Title: Dmel\CG15534, Sphingomyelin phosphodiesterase in Drosophila melanogaster

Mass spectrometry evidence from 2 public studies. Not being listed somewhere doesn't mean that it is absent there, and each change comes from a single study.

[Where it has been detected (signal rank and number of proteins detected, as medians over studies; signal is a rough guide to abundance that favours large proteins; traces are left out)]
• midgut: no. 440 of 2400 (1 study)

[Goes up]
• heterozygous tim14 mutation vs mtDNA mutator alone, in whole third instar Drosophila melanogaster larvae: 3.1-fold (n=4)

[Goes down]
• 0 h RPF vs -4 h RPF, in midguts of w1118 Drosophila melanogaster animals: 1.7-fold (n=4)